Title: Caenorhabditis elegans ZK1098.2 (Uncharacterized protein ZK1098.2)

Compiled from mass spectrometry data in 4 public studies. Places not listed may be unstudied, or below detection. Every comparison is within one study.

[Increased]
- insoluble protein aggregates from Caenorhabditis elegans | day 6 vs day 0, wild type | 1.8× (n=3)
- whole Caenorhabditis elegans worms | ufd-3 mutant vs wild type | 1.9× (n=3)

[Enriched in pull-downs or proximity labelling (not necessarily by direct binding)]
- biotinylated DNA pull-downs from nuclear-enriched extracts of gravid adult Caenorhabditis elegans | telomeric DNA (TTAGGC)n pull-down vs control DNA (AGGTCA)n pull-down | 2.5× (n=8, technical repeats)
- streptavidin pull-downs of biotinylated proteins from whole Caenorhabditis elegans animals | DAF-16::TurboID pull-down in daf-2(e1370) vs control line pull-down | quantified only in DAF-16 daf-2 (n=3)